# ECHS1 – Enoyl-CoA hydratase, mitochondrial in Homo sapiens (entries 1 to 250 of 1252)

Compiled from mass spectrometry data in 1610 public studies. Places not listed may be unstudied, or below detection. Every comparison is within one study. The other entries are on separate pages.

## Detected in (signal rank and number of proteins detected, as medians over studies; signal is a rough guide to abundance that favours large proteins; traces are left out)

  hepatocytes | #23 of 3500 (7 studies, 16 to 31)
  kidney cortex | #32 of 4600 (2 studies, 23 to 41)
  hepatocyte spheroids | #32 of 3200 (3 studies, 19 to 36)
  primary hepatocytes | #46 of 4900 (3 studies, 27 to 76)
  liver spheroids | #44 of 3700 (2 studies, 26 to 61)
  kidney | #46 of 2700 (10 studies, middle half 30 to 61)
  liver | #61 of 4700 (21 studies, middle half 42 to 120)
  prostate tumor orthograft (Homo sapiens with Mus musculus) | #51 of 3000 (1 study)
  right ventricle myocardium | #61 of 2600 (1 study)
  prostate cancer organoids | #110 of 7100 (1 study)
  kidney tubulointerstitium | #110 of 6800 (1 study)
  jejunal enterocytes | #110 of 6200 (1 study)
  LNCaP AI cells | #120 of 6700 (1 study)
  Huh7 cells (Homo sapiens with MERS coronavirus) | #130 of 6900 (1 study)
  HepaRG cells | #76 of 2200 (3 studies, 47 to 110)
  pancreatic cancer cell lines | #110 of 3500 (1 study)
  astrocytes (Homo sapiens with Human immunodeficiency virus 1 with Severe acute respiratory syndrome coronavirus 2) | #140 of 5600 (1 study)
  myospheres | #94 of 2500 (1 study)
  valve interstitial cells | #170 of 7600 (1 study)
  proximal tubular epithelial cells | #160 of 6400 (1 study)
  left ventricle myocardium | #100 of 2700 (3 studies, 64 to 190)
  intestinal epithelial cell monolayers | #150 of 5500 (1 study)
  pancreatic cancer cells | #160 of 6300 (3 studies, 65 to 280)
  astrocytes (Homo sapiens with Severe acute respiratory syndrome coronavirus 2) | #160 of 5600 (1 study)
  PeTa cells | #130 of 3700 (1 study)
  germinal vesicle oocytes | #170 of 6000 (1 study)
  right atrium | #160 of 5200 (2 studies)
  colorectal cancer organoids | #150 of 4600 (4 studies, 70 to 490)
  left atrium | #170 of 5300 (1 study)
  2-cell embryo | #180 of 6100 (1 study)
  iPSC-derived cardioids | #160 of 4600 (1 study)
  C3A cells | #140 of 3400 (1 study)
  blastocyst | #190 of 5800 (1 study)
  retinal pigment epithelium | #210 of 7100 (1 study)
  left ventricle | #180 of 5000 (5 studies, 100 to 360)
  ovarian clear cell carcinoma cells | #200 of 6100 (1 study)
  adipocytes | #160 of 3700 (2 studies, 140 to 180)
  LS180 cells | #280 of 11000 (1 study)
  liver microtissues | #100 of 1300 (1 study)
  WaGa cells (Homo sapiens with Merkel cell polyomavirus) | #180 of 4200 (1 study)
  heart left ventricle | #160 of 3100 (5 studies, 58 to 210)
  VL-17A cells | #220 of 6100 (1 study)
  Caco-2 cells | #190 of 4500 (7 studies, 92 to 270)
  renal proximal tubular epithelial cells | #250 of 7500 (1 study)
  cultured adipocytes | #220 of 6000 (1 study)
  skin tumor | #240 of 6500 (1 study)
  RH36 cells | #190 of 4300 (1 study)
  Huh7 cells (Homo sapiens with SARS coronavirus) | #240 of 6500 (1 study)
  MDA-MB-415 cells | #190 of 4000 (1 study)
  renal proximal tubular epithelial cells (Homo sapiens with BK polyomavirus) | #260 of 7500 (1 study)
  Ishikawa cells | #220 of 5400 (2 studies, 210 to 240)
  mammary xenograft tumor (Homo sapiens with Mus musculus) | #280 of 8100 (1 study)
  soleus muscle | #210 of 4700 (2 studies)
  enteroids | #250 of 6300 (1 study)
  hepatic progenitor cells | #180 of 3400 (1 study)
  GP2d cells | #240 of 6200 (1 study)
  NUGC cells | #150 of 2200 (1 study)
  293T cells (Homo sapiens with Severe acute respiratory syndrome coronavirus 2) | #270 of 7600 (1 study)
  dorsolateral prefrontal cortex | #170 of 2800 (1 study)
  KM12L4a cells | #240 of 5600 (1 study)
  LNCaP cells | #230 of 5000 (8 studies, middle half 140 to 380)
  HSMM-C3 cells | #210 of 4100 (1 study)
  pericytes | #260 of 6500 (1 study)
  iPSC-derived retinal pigment epithelium | #280 of 7600 (1 study)
  adrenal medulla | #160 of 2400 (1 study)
  jejunal mucosa | #260 of 6400 (1 study)
  subcutaneous adipose tissue | #180 of 3100 (4 studies, 96 to 280)
  tubulointerstitium | #120 of 1300 (1 study)
  VCaP cells | #270 of 6300 (2 studies, 260 to 280)
  AsPC-1 cells | #220 of 4000 (3 studies, 200 to 340)
  N/TERT-1 keratinocytes | #290 of 6900 (1 study)
  Caco-2 cells (Homo sapiens with Severe acute respiratory syndrome coronavirus 2) | #250 of 5100 (4 studies, 180 to 400)
  intestinal organoid monolayers (Homo sapiens with microbial community) | #280 of 6300 (1 study)
  BxPC-3 cells | #210 of 3300 (3 studies, 210 to 980)
  mobilized peripheral blood CD34+ cells | #330 of 8300 (1 study)
  ileum | #220 of 3500 (1 study)
  KMS-34 cells | #250 of 4700 (1 study)
  amniotic fluid cells | #190 of 2700 (1 study)
  colon goblet cells | #300 of 6800 (1 study)
  1411H cells | #170 of 2100 (1 study)
  craniopharyngioma | #220 of 3600 (1 study)
  hepatocyte-like cells | #210 of 3300 (1 study)
  HSC-6 cells | #210 of 3200 (1 study)
  gastric cancer cell lines | #330 of 7500 (1 study)
  heart | #190 of 2400 (6 studies, 150 to 280)
  memory T cells | #290 of 5500 (1 study)
  interventricular septum | #290 of 5400 (1 study)
  skeletal muscle myotubes | #230 of 3400 (2 studies, 210 to 240)
  liver metastasis | #330 of 7000 (1 study)
  BT12 cells | #190 of 2400 (1 study)
  HCC1937 cells | #250 of 4100 (1 study)
  SKOV3-IP1 cells | #310 of 6300 (1 study)
  dentate gyrus | #280 of 4900 (1 study)
  Huh1 cells | #310 of 5900 (2 studies, 260 to 360)
  pancreatic duct-like organoids | #290 of 5200 (2 studies, 230 to 350)
  cardiac microtissue | #240 of 3300 (1 study)
  air-liquid interface bronchial epithelial cultures (Homo sapiens with Rhinovirus C) | #180 of 1900 (1 study)
  QBI-293 cells | #340 of 7000 (1 study)
  MCF7 cells | #260 of 4100 (38 studies, middle half 210 to 370)
  bone marrow plasma cells | #290 of 4900 (2 studies, 250 to 330)
  22Rv1 cells | #290 of 5100 (9 studies, middle half 260 to 360)
  low-grade serous ovarian carcinoma cell lines | #310 of 5500 (1 study)
  prostate tumor xenograft | #160 of 1500 (1 study)
  prostate cancer cells | #280 of 4500 (4 studies, 150 to 520)
  mammary epithelial and breast cancer cell lines | #280 of 4300 (1 study)
  TT cells | #380 of 8100 (1 study)
  granulosa cells | #270 of 4000 (4 studies, 260 to 1900)
  T-REx-293 cells | #360 of 7100 (2 studies, 290 to 430)
  TEX cells | #350 of 6800 (1 study)
  pancreatic ductal adenocarcinoma xenograft (Homo sapiens with Mus musculus) | #230 of 2800 (1 study)
  sensorimotor cortex | #250 of 3200 (1 study)
  hepatic stellate cells | #350 of 6400 (1 study)
  293T cells | #320 of 5400 (2 studies, 260 to 380)
  ovarian carcinoma | #290 of 4400 (1 study)
  leukemic stem/progenitor cells | #390 of 7800 (1 study)
  brown adipocytes | #240 of 3100 (1 study)
  cultured cancer cells | #410 of 8300 (1 study)
  Huh7 cells (Homo sapiens with Severe acute respiratory syndrome coronavirus 2) | #340 of 5900 (2 studies, 170 to 520)
  NCI-H292 cells | #200 of 2000 (1 study)
  kidney tubular epithelial cells | #430 of 9200 (1 study)
  acute myeloid leukemia cells | #300 of 4300 (1 study)
  Purkinje cells | #260 of 3400 (1 study)
  SiHa cells (Homo sapiens with Human papillomavirus type 16) | #290 of 3900 (1 study)
  tumor-associated macrophages | #310 of 4700 (2 studies, 230 to 390)
  pericytes (Homo sapiens with Human immunodeficiency virus 1 with Severe acute respiratory syndrome coronavirus 2) | #370 of 6500 (1 study)
  HMC3 cells | #420 of 8100 (2 studies, 380 to 450)
  thoracic aorta | #390 of 6800 (1 study)
  brainstem | #300 of 4000 (1 study)
  MCF7 and T47D cells | #400 of 7400 (1 study)
  chronic lymphocytic leukemia cells | #290 of 3800 (3 studies, 270 to 580)
  SW48 cells | #280 of 3400 (1 study)
  KYSE-270 cells | #440 of 8300 (1 study)
  cerebral cortex | #360 of 5500 (5 studies, 280 to 950)
  SK-OV-3 cells | #280 of 3400 (6 studies, 110 to 850)
  THP-1 cells (Homo sapiens with Semliki Forest virus) | #340 of 4900 (1 study)
  testis | #300 of 3900 (2 studies, 200 to 400)
  AML blasts | #370 of 5800 (2 studies, 220 to 510)
  HepG2 cells | #370 of 5800 (21 studies, middle half 210 to 530)
  pericytes (Homo sapiens with Severe acute respiratory syndrome coronavirus 2) | #390 of 6500 (1 study)
  urinary bladder | #270 of 3100 (2 studies, 130 to 410)
  colon mucosa | #300 of 3700 (4 studies, 200 to 450)
  AGS cells | #350 of 5300 (3 studies, 230 to 450)
  middle temporal gyrus | #280 of 3200 (1 study)
  choroid plexus organoids | #390 of 6300 (1 study)
  skeletal muscle | #230 of 2100 (17 studies, middle half 190 to 310)
  PSN1 cells | #470 of 8900 (1 study)
  Panc-1 cells | #370 of 5300 (9 studies, middle half 320 to 460)
  hippocampal graft (Homo sapiens with Mus musculus) | #440 of 7600 (1 study)
  occipital artery | #330 of 4200 (1 study)
  gingival epithelial cells | #170 of 1100 (1 study)
  synovial membrane | #430 of 7000 (1 study)
  visceral adipose tissue | #240 of 2300 (3 studies, 94 to 260)
  MIA PaCa-2 cells | #370 of 5100 (13 studies, middle half 320 to 400)
  myocardium | #270 of 2800 (1 study)
  HepAD38 cells | #340 of 4400 (1 study)
  right atrial appendage | #320 of 3900 (1 study)
  lung microvascular endothelial cells | #350 of 4600 (1 study)
  A549 cells (Homo sapiens with Influenza B virus) | #380 of 5300 (1 study)
  DKFZ-BT66 cells | #400 of 5700 (1 study)
  bone marrow leukemic blasts | #240 of 2200 (1 study)
  OVSAHO cells | #370 of 5000 (1 study)
  naive T cells | #390 of 5400 (1 study)
  thyroid | #230 of 1900 (3 studies, 200 to 1000)
  pheochromocytoma cells | #320 of 3600 (1 study)
  HFFF-TERT fibroblasts (Homo sapiens with human cytomegalovirus) | #400 of 5800 (1 study)
  SK-BR-3 cells | #400 of 5600 (3 studies, 390 to 480)
  HCA2 fibroblasts | #240 of 2000 (1 study)
  mature monocyte-derived dendritic cells (Homo sapiens with human herpesvirus 2) | #330 of 3800 (1 study)
  Flp-In 293 cells | #470 of 7700 (1 study)
  MDA-MB-468 cells | #400 of 5600 (5 studies, 320 to 500)
  Calu-3 cells | #460 of 7400 (2 studies, 260 to 670)
  lentoid bodies | #500 of 8700 (1 study)
  peripheral blood leukemia cells | #410 of 5600 (3 studies, 270 to 500)
  ML-2 cells | #410 of 5800 (1 study)
  cardiac organoids | #390 of 5200 (2 studies, 320 to 470)
  SK-N-SH cells | #310 of 3300 (1 study)
  peripheral blood AML blasts | #410 of 5500 (1 study)
  Huh7 cells | #450 of 6900 (13 studies, middle half 370 to 910)
  oocytes | #240 of 1900 (1 study)
  colorectal tumor | #350 of 4000 (5 studies, 210 to 1200)
  urothelial cells | #480 of 7500 (1 study)
  kidney tubules | #390 of 5000 (1 study)
  iPSC-derived neural cells | #500 of 8300 (1 study)
  iPSC-derived cardiac cells | #460 of 6800 (1 study)
  pleura | #410 of 5500 (1 study)
  urothelial cells (Homo sapiens with BK polyomavirus) | #480 of 7500 (1 study)
  RD cells | #490 of 7700 (2 studies, 140 to 830)
  tumor | #440 of 6200 (1 study)
  metastatic pancreatic ductal adenocarcinoma tumor | #470 of 7000 (1 study)
  ileal surface epithelium | #180 of 1100 (1 study)
  lymph node | #250 of 2000 (1 study)
  OCI-AML3 cells | #370 of 4300 (3 studies, 370 to 520)
  stem cell-derived cardiomyocyte aggregates | #360 of 4000 (1 study)
  osteosarcoma cells | #480 of 7100 (1 study)
  hippocampus | #360 of 4100 (4 studies, 270 to 700)
  limbal epithelial stem cells | #360 of 4100 (1 study)
  LGG275 astrocytoma cells | #410 of 5300 (1 study)
  A431 cells | #450 of 6200 (4 studies, 300 to 520)
  CD34+ hematopoietic stem/progenitor cells | #480 of 7000 (1 study)
  Ewing sarcoma xenograft tumors (Homo sapiens with Mus musculus) | #430 of 5600 (1 study)
  A549 cells (Homo sapiens with Human adenovirus C serotype 5) | #430 of 5600 (1 study)
  A549 cells (Homo sapiens with Influenza A virus) | #480 of 7100 (4 studies, 280 to 770)
  Panc 10.05 cells | #420 of 5500 (1 study)
  AML cells | #440 of 5800 (4 studies, 360 to 780)
  NALM-6 cells | #520 of 8100 (1 study)
  K029A cells | #470 of 6600 (1 study)
  iPSC-derived astrocytes (Homo sapiens with JC polyomavirus) | #510 of 7600 (1 study)
  PANC-1 and stellate cell co-culture | #270 of 2200 (1 study)
  SK-MEL-147 cells | #520 of 8000 (1 study)
  GSC456 glioblastoma stem cells | #490 of 7000 (1 study)
  olfactory bulb | #320 of 3000 (2 studies, 260 to 380)
  iPSC-derived astrocytes | #480 of 6800 (4 studies, 130 to 770)
  gastric tumor tissue | #230 of 1500 (1 study)
  SK-N-SH cells (Homo sapiens with Severe acute respiratory syndrome coronavirus 2) | #400 of 4600 (1 study)
  HUVEC-CS cells | #450 of 5900 (1 study)
  SaOS-2 cells | #430 of 5400 (2 studies, 210 to 660)
  peripheral blood leukocytes | #380 of 4100 (1 study)
  paraganglioma | #350 of 3500 (1 study)
  transplanted colon organoids | #410 of 4700 (1 study)
  ovarian tumor | #510 of 7300 (3 studies, 320 to 530)
  mesangial cells | #500 of 6800 (1 study)
  skeletal muscle fibers | #280 of 2200 (7 studies, 130 to 730)
  iPSC-derived cardiomyocytes | #410 of 4600 (8 studies, middle half 290 to 570)
  Huh-7 Lunet cells | #310 of 2700 (1 study)
  CD4+CCR6+ T cells | #430 of 5000 (1 study)
  MDA-MB-436 cells | #250 of 1600 (1 study)
  OE33 cells | #410 of 4600 (2 studies, 290 to 530)
  HT-29 cells | #520 of 7100 (6 studies, 320 to 1700)
  DLD-1 cells | #400 of 4200 (8 studies, middle half 370 to 420)
  U1 cells (Homo sapiens with Human immunodeficiency virus 1) | #490 of 6400 (1 study)
  NUGC-4 cells | #300 of 2300 (1 study)
  SCaBER cells | #450 of 5400 (1 study)
  temporal lobe | #380 of 3800 (1 study)
  alveolar type 2 epithelial cells | #320 of 2600 (1 study)
  hematopoietic stem cells | #370 of 3500 (1 study)
  induced neurons | #480 of 5900 (5 studies, 340 to 1400)
  breast tumor | #400 of 4100 (7 studies, 120 to 540)
  pancreatic tumor | #450 of 5100 (4 studies, 300 to 520)
  SK-N-SH cells (Homo sapiens with West Nile virus) | #360 of 3200 (1 study)
  induced hepatocytes | #480 of 5900 (1 study)
  iPSC-derived microglia | #440 of 4800 (4 studies, 340 to 1300)
  iPSC-derived midbrain dopaminergic neurons | #520 of 6800 (2 studies, 250 to 790)
  imBMEP-A cells | #370 of 3500 (1 study)
  premotor cortex | #380 of 3700 (1 study)
  patient-derived glioblastoma cells | #400 of 4100 (1 study)
  RKO cells | #460 of 5200 (9 studies, middle half 290 to 790)
  NCI-H1975 cells | #470 of 5500 (2 studies, 360 to 580)
  NCI-H929 cells | #580 of 8500 (1 study)
  pancreatic neuroendocrine neoplasm | #530 of 7000 (1 study)
  A549-ACE2 cells (Homo sapiens with Severe acute respiratory syndrome coronavirus 2) | #480 of 5700 (3 studies, 420 to 700)